Title: Two neighbouring histology-defined cellular regions of a human glioblastoma compared

A deep-learning tool that groups tissue by histological appearance split an FFPE section of a human IDH-wild-type glioblastoma into distinct regions. Two adjacent cellular-tumour regions, yellow and red, were laser-microdissected from replicate sections and compared. Glioblastomas often contain proliferative, hypoxic and invasive tumour states side by side, which such regional sampling can separate.

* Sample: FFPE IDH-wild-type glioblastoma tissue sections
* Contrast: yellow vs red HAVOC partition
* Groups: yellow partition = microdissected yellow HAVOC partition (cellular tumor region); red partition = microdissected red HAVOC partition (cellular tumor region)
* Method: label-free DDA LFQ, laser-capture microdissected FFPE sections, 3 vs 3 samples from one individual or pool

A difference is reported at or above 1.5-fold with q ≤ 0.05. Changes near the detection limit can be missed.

Of 1645 proteins compared, 82 were higher and 38 lower in “yellow partition” than in “red partition”.

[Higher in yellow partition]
* NNMT — 7.4×
* CA3 — 4.9×
* AKAP12 — 4.3×
* FGB — 3.5×
* FGA — 3.4×
* FGG — 3.3×
* PEPD — 3.3×
* RCN1 — 3.1×
* PSAT1 — 2.8×
* CAPS — 2.8×
* FERMT2 — 2.7×
* ITIH2 — 2.6×
* LGALS3 — 2.5×
* TTR — 2.5×
* NDRG1 — 2.4×
* SERPINA1 — 2.4×
* VTN — 2.4×
* SYNM — 2.4×
* PLCD1 — 2.4×
* ENO2 — 2.3×
* HSPA2 — 2.3×
* CBR3 — 2.3×
* IGKV3-11/IGKV3D-11 — 2.3×
* FTL — 2.3×
* FTH1 — 2.2×
* APOD — 2.2×
* VAT1 — 2.2×
* ITIH1 — 2.1×
* NAMPT — 2.1×
* IGKV2-28/IGKV2-40/IGKV2D-28/… — 2.1×
* APOA1 — 2.1×
* ERO1A — 2×
* CAPG — 2×
* ORM1 — 2×
* AK1 — 2×
* SERPINC1 — 1.9×
* PGM1 — 1.9×
* CALD1 — 1.9×
* ALB — 1.9×
* ITIH4 — 1.9×
* PGK1 — 1.9×
* PYGL — 1.9×
* PSMB4 — 1.9×
* PALLD — 1.9×
* ANXA2/ANXA2P2 — 1.9×
* DCLK2 — 1.8×
* CSTB — 1.8×
* MAPK3 — 1.8×
* MAP1B — 1.8×
* IGHA1 — 1.8×
* CNN3 — 1.8×
* ELN — 1.7×
* LDHA — 1.7×
* S100A6 — 1.7×
* HP — 1.7×
* GSS — 1.7×
* FLNA — 1.7×
* TPM1 — 1.7×
* PTX3 — 1.7×
* PALM — 1.6×
* C4B/C4A — 1.6×
* VCL — 1.6×
* APOE — 1.6×
* F2 — 1.6×
* CRMP1 — 1.6×
* PFN2 — 1.6×
* MVP — 1.6×
* PKM — 1.6×
* GC — 1.5×
* APPL1 — 1.5×
* CFL1 — 1.5×
* GGT5 — 1.5×
* AQP1 — 1.5×
* PHGDH — 1.5×
* NHERF1 — 1.5×
* TUBB6 — 1.5×
* DPYSL3 — 1.5×
* STX7 — 1.5×
* ALDOA — 1.5×
* LNPK — 1.5×

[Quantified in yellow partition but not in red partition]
* ASS1 — 3/3 replicates
* PIP4K2C — 3/3 replicates

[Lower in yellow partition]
* MCM6 — 2.7×
* SEPTIN4 — 2.5×
* ATP1A2 — 2.4×
* SLC1A3 — 2×
* ACAT2 — 2×
* RPS23 — 2×
* RPS26/RPS26P11 — 1.9×
* PTMA — 1.9×
* MCM4 — 1.8×
* CHD4 — 1.8×
* UPF1 — 1.8×
* NUDT21 — 1.7×
* PTPRA — 1.7×
* HNRNPC — 1.7×
* CKAP5 — 1.7×
* RPS8 — 1.7×
* TIMM13 — 1.7×
* RPL9 — 1.7×
* LUC7L3 — 1.7×
* SMARCE1 — 1.7×
* H2AX/H2AC1 — 1.7×
* RPL17 — 1.7×
* H1-3 — 1.6×
* FBL — 1.6×
* ELAVL1 — 1.6×
* H3-7 — 1.6×
* COL28A1 — 1.6×
* RSL1D1 — 1.6×
* MAGOHB/MAGOH — 1.6×
* RPS19 — 1.6×
* RPL14 — 1.6×
* RPL15 — 1.5×
* PSPC1 — 1.5×
* ADAR — 1.5×
* CIRBP — 1.5×
* PARP1 — 1.5×
* SSRP1 — 1.5×
* H2AC6/H2AC25/H2AC4 — 1.5×

The yellow region is richer in NNMT, AKAP12, NDRG1 and galectin-3, proteins associated with hypoxic and mesenchymal glioblastoma states, and in the serine-synthesis enzymes PSAT1 and PHGDH. It also has more plasma proteins (fibrinogen chains, alpha-1-antitrypsin, inter-alpha-trypsin inhibitors, transthyretin), likely reflecting vascular leakage or oedema. The red region has more replication (MCM4, MCM6), ribosomal, histone and RNA-processing proteins, consistent with greater proliferation. Both groups' replicates are repeat sections from a single tumour.